# PP_2128 (CheV-like chemotaxis protein), Pseudomonas putida

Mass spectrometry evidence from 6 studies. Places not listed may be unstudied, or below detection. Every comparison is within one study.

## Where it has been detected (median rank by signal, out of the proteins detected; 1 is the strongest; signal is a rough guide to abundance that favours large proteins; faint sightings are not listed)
  cultured cells  no. 850 of 2100 (6 studies, 640 to 1300)

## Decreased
  Pseudomonas putida KT2440 strain HGL0496 cultured in M9 glucose medium | isoprenol vs no isoprenol | 4.1x (n=3)
  Pseudomonas putida KT2440 strain HGL0500 cultured in M9 glucose medium | isoprenol vs no isoprenol | 3.8x (n=3)
  Pseudomonas putida KT2440 strain HGL0638 cultured in M9 glucose medium | isoprenol vs no isoprenol | 4.5x (n=3)
  Pseudomonas putida KT2440 strain HGL0640 cultured in M9 glucose medium | isoprenol vs no isoprenol | 3.2x (n=3)
  Pseudomonas putida KT2440 CRISPRi strains engineered for isoprenol production | CRISPRi PP_0368+PP_0437 vs control strain | 1.9x (n=3)
  Pseudomonas putida KT2440 CRISPRi strains engineered for isoprenol production | CRISPRi PP_0368+PP_0751+PP_0812+PP_0815 vs control strain | 1.7x (n=3)
  Pseudomonas putida KT2440 CRISPRi strains engineered for isoprenol production | CRISPRi PP_0368+PP_0751+PP_0812 vs control strain | 1.7x (n=3)
  Pseudomonas putida KT2440 CRISPRi strains engineered for isoprenol production | CRISPRi PP_0368+PP_0751+PP_4189 vs control strain | 1.7x (n=3); this study has 8 more such comparisons